# Nicastrin (NCSTN) in Sus scrofa

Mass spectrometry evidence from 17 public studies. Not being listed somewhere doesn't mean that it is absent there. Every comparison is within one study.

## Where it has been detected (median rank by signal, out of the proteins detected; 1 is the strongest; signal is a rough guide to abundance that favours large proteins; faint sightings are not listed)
  anterior pituitary cells	#640 of 6400 (1 study)
  lung	#670 of 4600 (1 study)
  pituitary gland	#930 of 6400 (1 study)
  proximal colon	#790 of 3500 (1 study)
  pancreatic ductal organoids	#1400 of 8300 (1 study)
  IPEC-J2 cells	#840 of 2000 (1 study)
  granulosa cells	#1200 of 3700 (2 studies, 880 to 1500)
  IPEC-J2 cells (Sus scrofa with Salmonella enterica)	#900 of 2100 (1 study)
  distal colon	#1200 of 3200 (1 study)
  pancreas	#1700 of 6500 (2 studies, 1600 to 1700)
  liver	#1600 of 5600 (1 study)
  lung	#1700 of 6100 (1 study)
  sperm	#870 of 1500 (2 studies, 510 to 1200)
  endometrium	#1600 of 5100 (1 study)
  kidney	#1300 of 3300 (1 study)
  cecum	#1600 of 3500 (1 study)
  stomach pylorus	#1800 of 3000 (1 study)
  jejunum	#2000 of 3500 (1 study)
  duodenum	#2100 of 3500 (1 study)
  ileum	#2100 of 3300 (1 study)
  caudate nucleus	#2800 of 5100 (1 study)